**Protein content of healthy human gastrocnemius muscle (rows 1–199 of 2394)**

Biopsies of the lateral gastrocnemius from healthy people were lysed whole and analysed by label-free mass spectrometry. They served as age-matched reference muscle in a study of a hereditary axonal neuropathy caused by loss of sorbitol dehydrogenase.

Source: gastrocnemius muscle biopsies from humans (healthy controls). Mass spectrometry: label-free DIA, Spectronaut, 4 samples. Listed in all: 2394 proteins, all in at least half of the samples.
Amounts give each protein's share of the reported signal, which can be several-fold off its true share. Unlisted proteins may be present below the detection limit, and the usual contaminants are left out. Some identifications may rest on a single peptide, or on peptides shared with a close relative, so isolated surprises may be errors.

| Symbol | Accession | Protein | Share (%) |
| --- | --- | --- | --- |
| MYH1 | P12882 | Myosin-1 | 4.4 |
| CKM | P06732 | Creatine kinase M-type | 3.4 |
| HBB | P68871 | Hemoglobin subunit beta | 2.1 |
| MB | P02144 | Myoglobin | 1.9 |
| MYH7 | P12883 | Myosin-7 | 1.8 |
| GAPDH | P04406 | Glyceraldehyde-3-phosphate dehydrogenase | 1.7 |
| HBA1 | P69905 | Hemoglobin subunit alpha | 1.7 |
| CA3 | P07451 | Carbonic anhydrase 3 | 1.7 |
| MYH4 | Q9Y623 | Myosin-4 | 1.4 |
| ALB | P02768 | Albumin | 1.3 |
| TPM2 | P07951 | Tropomyosin beta chain | 1.1 |
| MYL1 | P05976 | Myosin light chain 1/3, skeletal muscle isoform | 1.1 |
| PYGM | P11217 | Glycogen phosphorylase, muscle form | 1.1 |
| MYH2 | Q9UKX2 | Myosin-2 | 1.1 |
| ACTA1 | P68133 | Actin, alpha skeletal muscle | 1.1 |
| ALDOA | P04075 | Fructose-bisphosphate aldolase A | 1.1 |
| MYH8 | P13535 | Myosin-8 | 1 |
| MYL3 | P08590 | Myosin light chain 3 | 0.94 |
| MYL2 | P10916 | Myosin regulatory light chain 2, ventricular/cardiac muscle isoform | 0.82 |
| FHL1 | Q13642 | Four and a half LIM domains protein 1 | 0.82 |
| ACTN2 | P35609 | Alpha-actinin-2 | 0.71 |
| PKM | P14618 | Pyruvate kinase PKM | 0.64 |
| TPM1 | P09493 | Tropomyosin alpha-1 chain | 0.61 |
| TNNT1 | P13805 | Troponin T, slow skeletal muscle | 0.61 |
| MYBPC1 | Q00872 | Myosin-binding protein C, slow-type | 0.55 |
| H4C1 | P62805 | Histone H4 | 0.52 |
| TPM3 | P06753 | Tropomyosin alpha-3 chain | 0.49 |
| TNNT3 | P45378 | Troponin T, fast skeletal muscle | 0.49 |
| NEB | P20929 | Nebulin | 0.47 |
| ATP2A1 | O14983 | Sarcoplasmic/endoplasmic reticulum calcium ATPase 1 | 0.47 |
| TNNI1 | P19237 | Troponin I, slow skeletal muscle | 0.46 |
| ENO2 | P09104 | Gamma-enolase | 0.46 |
| ACTN4 | O43707 | Alpha-actinin-4 | 0.46 |
| MYH6 | P13533 | Myosin-6 | 0.45 |
| AK1 | P00568 | Adenylate kinase isoenzyme 1 | 0.42 |
| ATP5F1A | P25705 | ATP synthase F(1) complex subunit alpha, mitochondrial | 0.41 |
| LDHA | P00338 | L-lactate dehydrogenase A chain | 0.4 |
| FABP3 | P05413 | Fatty acid-binding protein, heart | 0.34 |
| ENO3 | P13929 | Beta-enolase | 0.33 |
| SLC25A4 | P12235 | ADP/ATP translocase 1 | 0.32 |
| MYL4 | P12829 | Myosin light chain 4 | 0.32 |
| TTN | Q8WZ42 | Titin | 0.31 |
| SLC25A5 | P05141 | ADP/ATP translocase 2 | 0.29 |
| CASQ1 | P31415 | Calsequestrin-1 | 0.29 |
| H2AC4/H2AC25/H2AC6 | P04908 | Histone H2A type 1-B/E | 0.28 |
| ATP5F1B | P06576 | ATP synthase F(1) complex subunit beta, mitochondrial | 0.27 |
| TPI1 | P60174 | Triosephosphate isomerase | 0.27 |
| HSPB1 | P04792 | Heat shock protein beta-1 | 0.27 |
| H2BC12/H2BC12L/H2BC5/… | O60814 | Histone H2B type 1-K | 0.26 |
| MYOZ1 | Q9NP98 | Myozenin-1 | 0.26 |
| MDH1 | P40925 | Malate dehydrogenase, cytoplasmic | 0.26 |
| DES | P17661 | Desmin | 0.25 |
| EEF1A1/EEF1A1P5 | P68104 | Elongation factor 1-alpha 1 | 0.25 |
| HBE1 | P02100 | Hemoglobin subunit epsilon | 0.23 |
| LDB3 | O75112 | LIM domain-binding protein 3 | 0.23 |
| MYOM2 | P54296 | Myomesin-2 | 0.23 |
| CSE1L | P55060 | Exportin-2 | 0.22 |
| FLNC | Q14315 | Filamin-C | 0.21 |
| VPS35L | Q7Z3J2 | VPS35 endosomal protein-sorting factor-like | 0.19 |
| C6orf89 | Q6UWU4 | Bombesin receptor-activated protein C6orf89 | 0.19 |
| PKLR | P30613 | Pyruvate kinase PKLR | 0.19 |
| COL1A2 | P08123 | Collagen alpha-2(I) chain | 0.19 |
| ATP2A2 | P16615 | Sarcoplasmic/endoplasmic reticulum calcium ATPase 2 | 0.18 |
| H3C15 | Q71DI3 | Histone H3.2 | 0.18 |
| COL1A1 | P02452 | Collagen alpha-1(I) chain | 0.18 |
| CRYAB | P02511 | Alpha-crystallin B chain | 0.17 |
| IGHG1 | P01857 | Immunoglobulin heavy constant gamma 1 | 0.17 |
| PGM1 | P36871 | Phosphoglucomutase-1 | 0.16 |
| TNNI2 | P48788 | Troponin I, fast skeletal muscle | 0.16 |
| TOM1L2 | Q6ZVM7 | TOM1-like protein 2 | 0.16 |
| PGK1 | P00558 | Phosphoglycerate kinase 1 | 0.15 |
| LGALS1 | P09382 | Galectin-1 | 0.15 |
| CKMT2 | P17540 | Creatine kinase S-type, mitochondrial | 0.15 |
| VIM | P08670 | Vimentin | 0.15 |
| IDH2 | P48735 | Isocitrate dehydrogenase [NADP], mitochondrial | 0.14 |
| PGAM1 | P18669 | Phosphoglycerate mutase 1 | 0.14 |
| PRDX2 | P32119 | Peroxiredoxin-2 | 0.13 |
| VDAC1 | P21796 | Non-selective voltage-gated ion channel VDAC1 | 0.13 |
| PRDX6 | P30041 | Peroxiredoxin-6 | 0.13 |
| MDH2 | P40926 | Malate dehydrogenase, mitochondrial | 0.13 |
| MYOM1 | P52179 | Myomesin-1 | 0.13 |
| MYOT | Q9UBF9 | Myotilin | 0.13 |
| GOT2 | P00505 | Aspartate aminotransferase, mitochondrial | 0.12 |
| MT-CO2 | P00403 | Cytochrome c oxidase subunit 2 | 0.12 |
| PFKM | P08237 | ATP-dependent 6-phosphofructokinase, muscle type | 0.11 |
| HSPA1A/HSPA1B | P0DMV8 | Heat shock 70 kDa protein 1A | 0.11 |
| FLNA | P21333 | Filamin-A | 0.11 |
| GOT1 | P17174 | Aspartate aminotransferase, cytoplasmic | 0.11 |
| KLHL41 | O60662 | Kelch-like protein 41 | 0.11 |
| H1-3 | P16402 | Histone H1.3 | 0.1 |
| CKAP4 | Q07065 | Cytoskeleton-associated protein 4 | 0.1 |
| HADHB | P55084 | Trifunctional enzyme subunit beta, mitochondrial | 0.1 |
| BRD4/BRD3 | O60885 | Bromodomain-containing protein 4 | 0.1 |
| PEBP1 | P30086 | Phosphatidylethanolamine-binding protein 1 | 0.098 |
| DCN | P07585 | Decorin | 0.098 |
| THEM6 | Q8WUY1 | Protein THEM6 | 0.098 |
| COL3A1 | P02461 | Collagen alpha-1(III) chain | 0.097 |
| OGN | P20774 | Mimecan | 0.096 |
| H1-1 | Q02539 | Histone H1.1 | 0.094 |
| PRDX1 | Q06830 | Peroxiredoxin-1 | 0.092 |
| HSPA8 | P11142 | Heat shock cognate 71 kDa protein | 0.091 |
| COL6A2 | P12110 | Collagen alpha-2(VI) chain | 0.091 |
| MYBPC2 | Q14324 | Myosin-binding protein C, fast-type | 0.089 |
| HADHA | P40939 | Trifunctional enzyme subunit alpha, mitochondrial | 0.089 |
| CFL2 | Q9Y281 | Cofilin-2 | 0.087 |
| GPD1L | Q8N335 | Glycerol-3-phosphate dehydrogenase 1-like protein | 0.086 |
| ACAT1 | P24752 | Acetyl-CoA acetyltransferase, mitochondrial | 0.086 |
| UQCRC1 | P31930 | Cytochrome b-c1 complex subunit 1, mitochondrial | 0.083 |
| COL6A1 | P12109 | Collagen alpha-1(VI) chain | 0.083 |
| HSPE1 | P61604 | 10 kDa heat shock protein, mitochondrial | 0.081 |
| LDHB | P07195 | L-lactate dehydrogenase B chain | 0.08 |
| KANK3 | Q6NY19 | KN motif and ankyrin repeat domain-containing protein 3 | 0.076 |
| AKR1B1 | P15121 | Aldo-keto reductase family 1 member B1 | 0.075 |
| PYGL | P06737 | Glycogen phosphorylase, liver form | 0.075 |
| CS | O75390 | Citrate synthase, mitochondrial | 0.075 |
| GMPR | P36959 | GMP reductase 1 | 0.074 |
| ACO2 | Q99798 | Aconitate hydratase, mitochondrial | 0.073 |
| ATP5F1C | P36542 | ATP synthase F(1) complex subunit gamma, mitochondrial | 0.072 |
| ANXA6 | P08133 | Annexin A6 | 0.071 |
| CASQ2 | O14958 | Calsequestrin-2 | 0.071 |
| VDAC2 | P45880 | Non-selective voltage-gated ion channel VDAC2 | 0.071 |
| RPS27A | P62979 | Ubiquitin-ribosomal protein eS31 fusion protein | 0.069 |
| ENO1 | P06733 | Alpha-enolase | 0.068 |
| NCKAP1 | Q9Y2A7 | Nck-associated protein 1 | 0.068 |
| COX4I1 | P13073 | Cytochrome c oxidase subunit 4 isoform 1, mitochondrial | 0.067 |
| ATP5PO | P48047 | ATP synthase peripheral stalk subunit OSCP, mitochondrial | 0.067 |
| PARK7 | Q99497 | Parkinson disease protein 7 | 0.067 |
| PDLIM3 | Q53GG5 | PDZ and LIM domain protein 3 | 0.066 |
| GPD1 | P21695 | Glycerol-3-phosphate dehydrogenase [NAD(+)], cytoplasmic | 0.066 |
| PDHA1 | P08559 | Pyruvate dehydrogenase E1 component subunit alpha, somatic form, mitochondrial | 0.065 |
| VDAC3 | Q9Y277 | Non-selective voltage-gated ion channel VDAC3 | 0.064 |
| PADI2 | Q9Y2J8 | Protein-arginine deiminase type-2 | 0.062 |
| HBD | P02042 | Hemoglobin subunit delta | 0.062 |
| EARS2 | Q5JPH6 | Nondiscriminating glutamyl-tRNA synthetase EARS2, mitochondrial | 0.061 |
| MCUB | Q9NWR8 | Calcium uniporter regulatory subunit MCUb, mitochondrial | 0.06 |
| H2BC26 | Q8N257 | Histone H2B type 3-B | 0.06 |
| ATP5MF | P56134 | ATP synthase F(0) complex subunit f, mitochondrial | 0.059 |
| ZFYVE19 | Q96K21 | Abscission/NoCut checkpoint regulator | 0.059 |
| MYH3 | P11055 | Myosin-3 | 0.059 |
| TUBB4B | P68371 | Tubulin beta-4B chain | 0.058 |
| PDLIM5 | Q96HC4 | PDZ and LIM domain protein 5 | 0.058 |
| RTN2 | O75298 | Reticulon-2 | 0.058 |
| FLNB | O75369 | Filamin-B | 0.058 |
| SERPINA1 | P01009 | Alpha-1-antitrypsin | 0.057 |
| ACADVL | P49748 | Very long-chain specific acyl-CoA dehydrogenase, mitochondrial | 0.057 |
| AGL | P35573 | Glycogen debranching enzyme | 0.056 |
| IGKC | P01834 | Immunoglobulin kappa constant | 0.056 |
| COX6C | P09669 | Cytochrome c oxidase subunit 6C | 0.056 |
| LUM | P51884 | Lumican | 0.056 |
| NDUFA4 | O00483 | Cytochrome c oxidase subunit NDUFA4 | 0.054 |
| CMBL | Q96DG6 | Carboxymethylenebutenolidase homolog | 0.053 |
| ATP5MG | O75964 | ATP synthase F(0) complex subunit g, mitochondrial | 0.053 |
| FBN1 | P35555 | Fibrillin-1 | 0.053 |
| SLC25A3 | Q00325 | Solute carrier family 25 member 3 | 0.053 |
| UGP2 | Q16851 | UTP--glucose-1-phosphate uridylyltransferase | 0.051 |
| HEATR1 | Q9H583 | HEAT repeat-containing protein 1 | 0.05 |
| ATP5PD | O75947 | ATP synthase peripheral stalk subunit d, mitochondrial | 0.05 |
| ECH1 | Q13011 | Delta(3,5)-Delta(2,4)-dienoyl-CoA isomerase, mitochondrial | 0.049 |
| LMNA | P02545 | Prelamin-A/C | 0.049 |
| PRDX3 | P30048 | Thioredoxin-dependent peroxide reductase, mitochondrial | 0.049 |
| GPI | P06744 | Glucose-6-phosphate isomerase | 0.048 |
| EEF1A2 | Q05639 | Elongation factor 1-alpha 2 | 0.048 |
| KIAA0753 | Q2KHM9 | Protein moonraker | 0.047 |
| TF | P02787 | Serotransferrin | 0.047 |
| PYGB | P11216 | Glycogen phosphorylase, brain form | 0.047 |
| SRL | Q86TD4 | Sarcalumenin | 0.047 |
| HSP90AB1 | P08238 | Heat shock protein HSP 90-beta | 0.046 |
| ACTN3 | Q08043 | Alpha-actinin-3 | 0.046 |
| APOBEC2 | Q9Y235 | C->U-editing enzyme APOBEC-2 | 0.045 |
| CYCS | P99999 | Cytochrome c | 0.044 |
| MYOM3 | Q5VTT5 | Myomesin-3 | 0.044 |
| HADH | Q16836 | Hydroxyacyl-coenzyme A dehydrogenase, mitochondrial | 0.044 |
| ERC1 | Q8IUD2 | ELKS/Rab6-interacting/CAST family member 1 | 0.043 |
| FHL3 | Q13643 | Four and a half LIM domains protein 3 | 0.043 |
| CYB5R1 | Q9UHQ9 | NADH-cytochrome b5 reductase 1 | 0.043 |
| HSPA2 | P54652 | Heat shock-related 70 kDa protein 2 | 0.042 |
| UQCRC2 | P22695 | Cytochrome b-c1 complex subunit 2, mitochondrial | 0.042 |
| COL6A3 | P12111 | Collagen alpha-3(VI) chain | 0.042 |
| CARNS1 | A5YM72 | Carnosine synthase 1 | 0.042 |
| TUBA1A | Q71U36 | Tubulin alpha-1A chain | 0.041 |
| MT-ATP6 | P00846 | ATP synthase F(0) complex subunit a | 0.041 |
| PGAM2 | P15259 | Phosphoglycerate mutase 2 | 0.041 |
| TUBA4A | P68366 | Tubulin alpha-4A chain | 0.041 |
| NNT | Q13423 | NAD(P) transhydrogenase, mitochondrial | 0.04 |
| SOD2 | P04179 | Superoxide dismutase [Mn], mitochondrial | 0.039 |
| AP2A1 | O95782 | AP-2 complex subunit alpha-1 | 0.039 |
| AMPD1 | P23109 | AMP deaminase 1 | 0.039 |
| UQCR10 | Q9UDW1 | Cytochrome b-c1 complex subunit 9 | 0.038 |
| CSRP3 | P50461 | Cysteine and glycine-rich protein 3 | 0.038 |
| MRPS30 | Q9NP92 | Large ribosomal subunit protein mL65 | 0.038 |
| TRIM4 | Q9C037 | E3 ubiquitin-protein ligase TRIM4 | 0.038 |
| TRIM72 | Q6ZMU5 | Tripartite motif-containing protein 72 | 0.037 |
| GSTM2 | P28161 | Glutathione S-transferase Mu 2 | 0.037 |
| ACYP2 | P14621 | Acylphosphatase-2 | 0.036 |
| HSPB2 | Q16082 | Heat shock protein beta-2 | 0.036 |
| TXNRD3 | Q86VQ6 | Thioredoxin reductase 3 | 0.035 |
| CYC1 | P08574 | Cytochrome c1, heme protein, mitochondrial | 0.035 |
| TCAP | O15273 | Telethonin | 0.035 |
| GYS1 | P13807 | Glycogen [starch] synthase, muscle | 0.035 |

Sarcomeric and energy-buffering proteins lead the list: myosin heavy and light chains, tropomyosins, troponins, creatine kinase M, myoglobin and glycolytic enzymes such as GAPDH, aldolase A and glycogen phosphorylase. Both slow (MYH7, TNNT1, TNNI1) and fast (MYH1, MYH2, TNNT3, ATP2A1) fibre proteins are present, as expected for a mixed-fibre muscle. Hemoglobin and albumin come from blood within the tissue, and some myosin isoforms that are normally cardiac or developmental (MYH6, MYH8) probably reflect peptides shared among closely related family members.